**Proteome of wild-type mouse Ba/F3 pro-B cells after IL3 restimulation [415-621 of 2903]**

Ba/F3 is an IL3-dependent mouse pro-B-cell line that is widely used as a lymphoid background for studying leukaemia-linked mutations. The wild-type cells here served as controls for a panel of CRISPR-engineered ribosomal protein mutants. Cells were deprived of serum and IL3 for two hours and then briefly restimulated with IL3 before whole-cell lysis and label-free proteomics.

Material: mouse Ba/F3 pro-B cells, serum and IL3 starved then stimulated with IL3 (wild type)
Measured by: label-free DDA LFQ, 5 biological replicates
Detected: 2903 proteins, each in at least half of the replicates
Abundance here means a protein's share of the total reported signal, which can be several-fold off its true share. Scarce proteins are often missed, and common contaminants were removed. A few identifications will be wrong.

rank,gene,accession,protein_name,amount (%),found_in
415,Idh3a,Q9D6R2,"Isocitrate dehydrogenase [NAD] subunit alpha, mitochondrial",0.055,5/5
416,Copa,Q8CIE6,Coatomer subunit alpha,0.054,5/5
417,Kpna3,O35344,Importin subunit alpha-4,0.054,5/5
418,Gsto1,O09131,Glutathione S-transferase omega-1,0.054,5/5
419,Usp14,Q9JMA1,Ubiquitin carboxyl-terminal hydrolase 14,0.054,5/5
420,Eif3f,Q9DCH4,Eukaryotic translation initiation factor 3 subunit F,0.054,5/5
421,Mars1,Q68FL6,"Methionine--tRNA ligase, cytoplasmic",0.054,5/5
422,Eif6,O55135,Eukaryotic translation initiation factor 6,0.054,5/5
423,Ddx18,Q8K363,ATP-dependent RNA helicase DDX18,0.054,5/5
424,Xpnpep1,Q6P1B1,Xaa-Pro aminopeptidase 1,0.053,5/5
425,Nap1l4,Q78ZA7,Nucleosome assembly protein 1-like 4,0.053,5/5
426,Glud1,P26443,"Glutamate dehydrogenase 1, mitochondrial",0.053,5/5
427,Ppp2ca,P63330,Serine/threonine-protein phosphatase 2A catalytic subunit alpha isoform,0.053,5/5
428,Uqcrc1,Q9CZ13,"Cytochrome b-c1 complex subunit 1, mitochondrial",0.053,5/5
429,Gnai2,P08752,Guanine nucleotide-binding protein G(i) subunit alpha-2,0.052,5/5
430,Hdgf,P51859,Hepatoma-derived growth factor,0.052,5/5
431,Cs,Q9CZU6,"Citrate synthase, mitochondrial",0.052,5/5
432,Rpl32,P62911,Large ribosomal subunit protein eL32,0.052,5/5
433,Psmb2,Q9R1P3,Proteasome subunit beta type-2,0.052,5/5
434,Rnh1,Q91VI7,Ribonuclease inhibitor,0.052,5/5
435,Blmh,Q8R016,Bleomycin hydrolase,0.052,5/5
436,Dnaja1,P63037,DnaJ homolog subfamily A member 1,0.052,5/5
437,Gnb2,P62880,Guanine nucleotide-binding protein G(I)/G(S)/G(T) subunit beta-2,0.052,5/5
438,Adsl,P54822,Adenylosuccinate lyase,0.051,5/5
439,Api5,O35841,Apoptosis inhibitor 5,0.051,5/5
440,Ddx6,P54823,Probable ATP-dependent RNA helicase DDX6,0.051,5/5
441,Ranbp1,P34022,Ran-specific GTPase-activating protein,0.051,5/5
442,Hnrnpul2,Q00PI9,Heterogeneous nuclear ribonucleoprotein U-like protein 2,0.051,5/5
443,Copb1,Q9JIF7,Coatomer subunit beta,0.051,5/5
444,Puf60,Q3UEB3,Poly(U)-binding-splicing factor PUF60,0.05,5/5
445,Shmt1,P50431,"Serine hydroxymethyltransferase, cytosolic",0.05,5/5
446,Nop58,Q6DFW4,Nucleolar protein 58,0.05,5/5
447,Eif3g,Q9Z1D1,Eukaryotic translation initiation factor 3 subunit G,0.05,5/5
448,Ranbp2,Q9ERU9,E3 SUMO-protein ligase RanBP2,0.05,5/5
449,Myl12b,Q3THE2,Myosin regulatory light chain 12B,0.05,5/5
450,Rab7a,P51150,Ras-related protein Rab-7a,0.05,5/5
451,Acaca,Q5SWU9,Acetyl-CoA carboxylase 1,0.049,5/5
452,Cacybp,Q9CXW3,Calcyclin-binding protein,0.049,5/5
453,Fabp5,Q05816,Fatty acid-binding protein 5,0.049,5/5
454,Uqcrc2,Q9DB77,"Cytochrome b-c1 complex subunit 2, mitochondrial",0.049,5/5
455,Ube2l3,P68037,Ubiquitin-conjugating enzyme E2 L3,0.049,5/5
456,Lonp1,Q8CGK3,"Lon protease homolog, mitochondrial",0.049,5/5
457,G6pdx,Q00612,Glucose-6-phosphate 1-dehydrogenase X,0.049,5/5
458,Snrpa1,P57784,U2 small nuclear ribonucleoprotein A',0.049,5/5
459,Hprt1,P00493,Hypoxanthine-guanine phosphoribosyltransferase,0.049,5/5
460,Eif3h,Q91WK2,Eukaryotic translation initiation factor 3 subunit H,0.049,5/5
461,Cdk1,P11440,Cyclin-dependent kinase 1,0.049,5/5
462,Psme1,P97371,Proteasome activator complex subunit 1,0.049,5/5
463,Ecpas,Q6PDI5,Proteasome adapter and scaffold protein ECM29,0.049,5/5
464,Ube2n,P61089,Ubiquitin-conjugating enzyme E2 N,0.048,5/5
465,Smc3,Q9CW03,Structural maintenance of chromosomes protein 3,0.048,5/5
466,Yars1,Q91WQ3,"Tyrosine--tRNA ligase, cytoplasmic",0.048,5/5
467,Psmc1,P62192,26S proteasome regulatory subunit 4,0.048,5/5
468,Srsf3,P84104,Serine/arginine-rich splicing factor 3,0.048,5/5
469,Psmc4,P54775,26S proteasome regulatory subunit 6B,0.048,5/5
470,Septin11,Q8C1B7,Septin-11,0.048,5/5
471,Rcc1,Q8VE37,Regulator of chromosome condensation,0.048,5/5
472,Tra2b,P62996,Transformer-2 protein homolog beta,0.047,5/5
473,Copb2,O55029,Coatomer subunit beta',0.047,5/5
474,Ahsa1,Q8BK64,Activator of 90 kDa heat shock protein ATPase homolog 1,0.047,5/5
475,Sod1,P08228,Superoxide dismutase [Cu-Zn],0.047,5/5
476,Atp5f1c,Q91VR2,"ATP synthase F(1) complex subunit gamma, mitochondrial",0.047,5/5
477,Me2,Q99KE1,"NAD-dependent malic enzyme, mitochondrial",0.047,5/5
478,Hk2,O08528,Hexokinase-2,0.047,5/5
479,Aprt,P08030,Adenine phosphoribosyltransferase,0.047,5/5
480,Tpp2,Q64514,Tripeptidyl-peptidase 2,0.047,5/5
481,Ddx39a,Q8VDW0,ATP-dependent RNA helicase DDX39A,0.047,5/5
482,H3-3a/H3-5,P84244,Histone H3.3,0.046,3/5
483,Aldh9a1,Q9JLJ2,4-trimethylaminobutyraldehyde dehydrogenase,0.046,5/5
484,Atp2a2,O55143,Sarcoplasmic/endoplasmic reticulum calcium ATPase 2,0.046,5/5
485,Psmc3,O88685,26S proteasome regulatory subunit 6A,0.046,5/5
486,Psma3,O70435,Proteasome subunit alpha type-3,0.046,5/5
487,Ddost,O54734,Dolichyl-diphosphooligosaccharide--protein glycosyltransferase 48 kDa subunit,0.046,5/5
488,Pgm1,Q9D0F9,Phosphoglucomutase-1,0.046,5/5
489,Eif2s2,Q99L45,Eukaryotic translation initiation factor 2 subunit 2,0.045,5/5
490,Taldo1,Q93092,Transaldolase,0.045,5/5
491,Abcf1,Q6P542,ATP-binding cassette sub-family F member 1,0.045,5/5
492,Ces2g,E9PV38,Carboxylic ester hydrolase,0.045,5/5
493,Adss2,P46664,Adenylosuccinate synthetase isozyme 2,0.045,5/5
494,Fubp1,Q91WJ8,Far upstream element-binding protein 1,0.045,5/5
495,Hk3,Q3TRM8,Hexokinase-3,0.045,5/5
496,Fkbp1a,P26883,Peptidyl-prolyl cis-trans isomerase FKBP1A,0.045,5/5
497,Vps35,Q9EQH3,Vacuolar protein sorting-associated protein 35,0.045,5/5
498,Acat1,Q8QZT1,"Acetyl-CoA acetyltransferase, mitochondrial",0.045,5/5
499,Gclm,O09172,Glutamate--cysteine ligase regulatory subunit,0.045,5/5
500,Mtap,Q9CQ65,S-methyl-5'-thioadenosine phosphorylase,0.044,5/5
501,Ptpn6,P29351,Tyrosine-protein phosphatase non-receptor type 6,0.044,5/5
502,Ogdh,Q60597,2-oxoglutarate dehydrogenase complex component E1,0.044,5/5
503,Lig1,P37913,DNA ligase 1,0.044,5/5
504,Psmc6,P62334,26S proteasome regulatory subunit 10B,0.044,5/5
505,Prkcsh,O08795,Glucosidase 2 subunit beta,0.044,5/5
506,Ube2i,P63280,SUMO-conjugating enzyme UBC9,0.044,5/5
507,Capg,P24452,Macrophage-capping protein,0.044,5/5
508,Psmd11,Q8BG32,26S proteasome non-ATPase regulatory subunit 11,0.044,5/5
509,Tufm,Q8BFR5,"Elongation factor Tu, mitochondrial",0.043,5/5
510,Dld,O08749,"Dihydrolipoyl dehydrogenase, mitochondrial",0.043,5/5
511,Dkc1,Q9ESX5,H/ACA ribonucleoprotein complex subunit DKC1,0.043,5/5
512,Rtcb,Q99LF4,RNA-splicing ligase RtcB homolog,0.043,5/5
513,Sf3a3,Q9D554,Splicing factor 3A subunit 3,0.043,5/5
514,Rbm14,Q8C2Q3,RNA-binding protein 14,0.043,5/5
515,Esd,Q9R0P3,S-formylglutathione hydrolase,0.043,5/5
516,Vcl,Q64727,Vinculin,0.043,5/5
517,Wdr12,Q9JJA4,Ribosome biogenesis protein WDR12,0.043,5/5
518,Vdac3,Q60931,Non-selective voltage-gated ion channel VDAC3,0.043,5/5
519,Rpa1,Q8VEE4,Replication protein A 70 kDa DNA-binding subunit,0.043,5/5
520,Mapre1,Q61166,Microtubule-associated protein RP/EB family member 1,0.042,5/5
521,Glrx3,Q9CQM9,Glutaredoxin-3,0.042,5/5
522,Smc1a,Q9CU62,Structural maintenance of chromosomes protein 1A,0.042,5/5
523,Lrrc59,Q922Q8,Leucine-rich repeat-containing protein 59,0.042,5/5
524,Hint1,P70349,Adenosine 5'-monophosphoramidase HINT1,0.042,5/5
525,Atp5pd,Q9DCX2,"ATP synthase peripheral stalk subunit d, mitochondrial",0.042,5/5
526,Psmb3,Q9R1P1,Proteasome subunit beta type-3,0.042,5/5
527,Cdk6,Q64261,Cyclin-dependent kinase 6,0.042,5/5
528,Heatr1,G3X9B1,HEAT repeat-containing protein 1,0.041,5/5
529,Psmb1,O09061,Proteasome subunit beta type-1,0.041,5/5
530,Erh,P84089,Enhancer of rudimentary homolog,0.041,5/5
531,Rpl22l1,Q9D7S7,Ribosomal protein eL22-like 1,0.041,5/5
532,Smarcc1,P97496,SWI/SNF complex subunit SMARCC1,0.041,5/5
533,Akr1c13,Q8VC28,Aldo-keto reductase family 1 member C13,0.041,5/5
534,Nudt21,Q9CQF3,Cleavage and polyadenylation specificity factor subunit 5,0.041,5/5
535,Dpp3,Q99KK7,Dipeptidyl peptidase 3,0.041,5/5
536,Ctps1,P70698,CTP synthase 1,0.041,5/5
537,Rpl19,P84099,Large ribosomal subunit protein eL19,0.04,5/5
538,Smc2,Q8CG48,Structural maintenance of chromosomes protein 2,0.04,5/5
539,Rbm39,Q8VH51,RNA-binding protein 39,0.04,5/5
540,Srrm2,Q8BTI8,Serine/arginine repetitive matrix protein 2,0.04,5/5
541,Hadhb,Q99JY0,"Trifunctional enzyme subunit beta, mitochondrial",0.04,5/5
542,Pdia4,P08003,Protein disulfide-isomerase A4,0.04,5/5
543,Cox5a,P12787,"Cytochrome c oxidase subunit 5A, mitochondrial",0.04,5/5
544,Lap3,Q9CPY7,Cytosol aminopeptidase,0.04,5/5
545,Eif3k,Q9DBZ5,Eukaryotic translation initiation factor 3 subunit K,0.04,5/5
546,Ppid,Q9CR16,Peptidyl-prolyl cis-trans isomerase D,0.039,5/5
547,Huwe1,Q7TMY8,E3 ubiquitin-protein ligase HUWE1,0.039,5/5
548,Fen1,P39749,Flap endonuclease 1,0.039,5/5
549,Psmc5,P62196,26S proteasome regulatory subunit 8,0.039,5/5
550,Psmd7,P26516,26S proteasome non-ATPase regulatory subunit 7,0.039,5/5
551,Psmd3,P14685,26S proteasome non-ATPase regulatory subunit 3,0.039,5/5
552,Alad,P10518,Delta-aminolevulinic acid dehydratase,0.039,5/5
553,Usp5,P56399,Ubiquitin carboxyl-terminal hydrolase 5,0.039,5/5
554,Nolc1,E9Q5C9,Nucleolar and coiled-body phosphoprotein 1,0.039,5/5
555,Anxa1,P10107,Annexin A1,0.039,5/5
556,Prdx3,P20108,"Thioredoxin-dependent peroxide reductase, mitochondrial",0.039,5/5
557,Rps27l,Q6ZWY3,Small ribosomal subunit protein eS27-like,0.038,5/5
558,Ubap2l,Q80X50,Ubiquitin-associated protein 2-like,0.038,5/5
559,Dbi,P31786,Acyl-CoA-binding protein,0.038,5/5
560,Sfxn1,Q99JR1,Sideroflexin-1,0.038,5/5
561,Psmc2,P46471,26S proteasome regulatory subunit 7,0.038,5/5
562,Pak2,Q8CIN4,Serine/threonine-protein kinase PAK 2,0.038,5/5
563,Smarca5,Q91ZW3,SWI/SNF-related matrix-associated actin-dependent regulator of chromatin subfamily A member 5,0.038,5/5
564,Ppm1g,Q61074,Protein phosphatase 1G,0.038,5/5
565,Acot7,Q91V12,Cytosolic acyl coenzyme A thioester hydrolase,0.038,5/5
566,Rap1b,Q99JI6,Ras-related protein Rap-1b,0.038,5/5
567,Ilf3,Q9Z1X4,Interleukin enhancer-binding factor 3,0.037,5/5
568,Aimp2,Q8R010,Aminoacyl tRNA synthase complex-interacting multifunctional protein 2,0.037,5/5
569,Por,P37040,NADPH--cytochrome P450 reductase,0.037,5/5
570,Uggt1,Q6P5E4,UDP-glucose:glycoprotein glucosyltransferase 1,0.037,5/5
571,Casp3,P70677,Caspase-3,0.037,5/5
572,U2af1,Q9D883,Splicing factor U2AF 35 kDa subunit,0.037,5/5
573,Snrpd1,P62315,Small nuclear ribonucleoprotein Sm D1,0.037,5/5
574,Ak2,Q9WTP6,"Adenylate kinase 2, mitochondrial",0.037,5/5
575,Nup155,Q99P88,Nuclear pore complex protein Nup155,0.037,5/5
576,Stoml2,Q99JB2,"Stomatin-like protein 2, mitochondrial",0.037,5/5
577,Rpl35,Q6ZWV7,Large ribosomal subunit protein uL29,0.037,5/5
578,Apex1,P28352,DNA repair nuclease/redox regulator APEX1,0.037,5/5
579,Srp72,F8VQC1,Signal recognition particle subunit SRP72,0.037,5/5
580,Pdlim5,Q8CI51,PDZ and LIM domain protein 5,0.036,5/5
581,Psmd12,Q9D8W5,26S proteasome non-ATPase regulatory subunit 12,0.036,5/5
582,Tsn,Q62348,Translin,0.036,5/5
583,Snrpd3,P62320,Small nuclear ribonucleoprotein Sm D3,0.036,5/5
584,Ilf2,Q9CXY6,Interleukin enhancer-binding factor 2,0.036,5/5
585,Srsf7,Q8BL97,Serine/arginine-rich splicing factor 7,0.036,5/5
586,Snrpd2,P62317,Small nuclear ribonucleoprotein Sm D2,0.036,5/5
587,Lbr,Q3U9G9,Delta(14)-sterol reductase LBR,0.036,5/5
588,Rpl38,Q9JJI8,Large ribosomal subunit protein eL38,0.036,5/5
589,Hsd17b10,O08756,3-hydroxyacyl-CoA dehydrogenase type-2,0.035,5/5
590,Ap2b1,Q9DBG3,AP-2 complex subunit beta,0.035,5/5
591,Arpc4,P59999,Actin-related protein 2/3 complex subunit 4,0.035,5/5
592,Psmd4,O35226,26S proteasome non-ATPase regulatory subunit 4,0.035,5/5
593,Pfkl,P12382,"ATP-dependent 6-phosphofructokinase, liver type",0.035,5/5
594,Nup93,Q8BJ71,Nuclear pore complex protein Nup93,0.035,5/5
595,Slk,O54988,STE20-like serine/threonine-protein kinase,0.035,5/5
596,Gls,D3Z7P3,"Glutaminase kidney isoform, mitochondrial",0.035,5/5
597,Srsf6,Q3TWW8,Serine/arginine-rich splicing factor 6,0.035,5/5
598,Anxa5,P48036,Annexin A5,0.035,5/5
599,Abracl,Q4KML4,Costars family protein ABRACL,0.035,5/5
600,Hars1,Q61035,"Histidine--tRNA ligase, cytoplasmic",0.035,5/5
601,Mta2,Q9R190,Metastasis-associated protein MTA2,0.035,5/5
602,Ddx17,Q501J6,Probable ATP-dependent RNA helicase DDX17,0.035,5/5
603,Eif4b,Q8BGD9,Eukaryotic translation initiation factor 4B,0.034,5/5
604,Psmb7,P70195,Proteasome subunit beta type-7,0.034,5/5
605,Mapk1,P63085,Mitogen-activated protein kinase 1,0.034,5/5
606,Ptpa,P58389,Serine/threonine-protein phosphatase 2A activator,0.034,5/5
607,Rpl26,P61255,Large ribosomal subunit protein uL24,0.034,5/5
608,Hcfc1,Q61191,Host cell factor 1,0.034,5/5
609,Farsa,Q8C0C7,Phenylalanine--tRNA ligase alpha subunit,0.034,5/5
610,Pck2,Q8BH04,"Phosphoenolpyruvate carboxykinase [GTP], mitochondrial",0.034,5/5
611,Ezr,P26040,Ezrin,0.034,5/5
612,Psmd14,O35593,26S proteasome non-ATPase regulatory subunit 14,0.034,5/5
613,Polr2a,P08775,DNA-directed RNA polymerase II subunit RPB1,0.034,5/5
614,Numa1,E9Q7G0,Nuclear mitotic apparatus protein 1,0.034,5/5
615,Atox1,O08997,Copper transport protein ATOX1,0.033,5/5
616,Ube2k,P61087,Ubiquitin-conjugating enzyme E2 K,0.033,5/5
617,Cycs,P62897,"Cytochrome c, somatic",0.033,5/5
618,Snrnp40,Q6PE01,U5 small nuclear ribonucleoprotein 40 kDa protein,0.033,5/5
619,Tpr,F6ZDS4,Nucleoprotein TPR,0.033,5/5
620,Msh2,P43247,DNA mismatch repair protein Msh2,0.033,5/5
621,Smc4,Q8CG47,Structural maintenance of chromosomes protein 4,0.033,5/5